Title: Adamts4 A disintegrin and metalloproteinase with thrombospondin motifs 4 in Rattus norvegicus

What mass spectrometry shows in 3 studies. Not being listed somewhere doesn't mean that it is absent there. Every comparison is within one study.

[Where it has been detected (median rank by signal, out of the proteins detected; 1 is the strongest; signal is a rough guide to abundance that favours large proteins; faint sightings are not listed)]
* cerebrospinal fluid [no. 160 of 990 (1 study)]
* oligodendrocyte precursor cells [no. 1700 of 3400 (1 study)]

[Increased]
* NHE6 knockout vs wild type — hippocampus of young (1.5-month-old) male rats — 1.7-fold (n=7)
* NHE6 knockout vs wild type — hippocampus of 8.5-month-old male rats — 2-fold (n=7)
* 6 days of differentiation vs undifferentiated — primary oligodendrocyte precursor cells from neonatal rat cortex, differentiated in culture — 2.2-fold (n=2)